At1g08580 (thale cress) hypothetical protein, Arabidopsis thaliana

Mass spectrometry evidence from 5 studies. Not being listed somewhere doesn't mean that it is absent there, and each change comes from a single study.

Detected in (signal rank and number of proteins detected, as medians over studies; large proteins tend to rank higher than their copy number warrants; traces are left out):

• mature pollen; #1500 of 3700 (1 study)
• whole plant; #3700 of 10000 (1 study)

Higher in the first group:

• leaves of mature rosette of Arabidopsis thaliana; ciaf1-1 mutant vs wild type Col-0: 1.3x (n=2)

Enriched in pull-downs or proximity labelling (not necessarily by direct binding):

• anti-GFP pull-downs from nuclear extracts of induced inflorescences of Arabidopsis thaliana pSPL:SPL-GFP pAP1:AP1-GR ap1 cal plants at 9 days after induction vs nuclear extracts of induced inflorescences of Arabidopsis thaliana pSPL:SPL-GFP pAP1:AP1-GR ap1 cal plants at 9 days after induction; SPL-GFP anti-GFP pull-down vs input: 7.3x (n=4)
• streptavidin pull-downs from 7-day-old Arabidopsis thaliana seedlings expressing TurboID-Venus-ROP6 vs streptavidin pull-downs from 7-day-old Arabidopsis thaliana seedlings expressing TurboID-YFP; TurboID-ROP6 pull-down vs TurboID-YFP alone, both mock-treated: 7x (n=3)
• streptavidin pull-downs from 7-day-old Arabidopsis thaliana seedlings expressing TurboID-Venus-ROP6 vs streptavidin pull-downs from 7-day-old Arabidopsis thaliana seedlings expressing TurboID-YFP; TurboID-ROP6 pull-down vs TurboID-YFP alone, both IAA-treated: 6.3x (n=3)